Title: marcks Myristoylated alanine-rich protein kinase C substrate, Xenopus tropicalis

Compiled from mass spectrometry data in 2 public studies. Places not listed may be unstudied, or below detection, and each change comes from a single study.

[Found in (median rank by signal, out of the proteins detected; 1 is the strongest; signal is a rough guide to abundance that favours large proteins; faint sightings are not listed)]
  embryo	rank 280 of 1900 (1 study)
  back skin	rank 450 of 2100 (1 study)
  toe tip	rank 970 of 2300 (1 study)

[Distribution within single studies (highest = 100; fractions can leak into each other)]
  back skin 100, toe tip 23, toe tip with claw 2

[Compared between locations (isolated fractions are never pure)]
  Xenopus tropicalis | clawless outer toe tips vs back skin | 4.3-fold lower (n=3)
  Xenopus tropicalis | clawed inner toe tips vs back skin | 26-fold lower (n=3)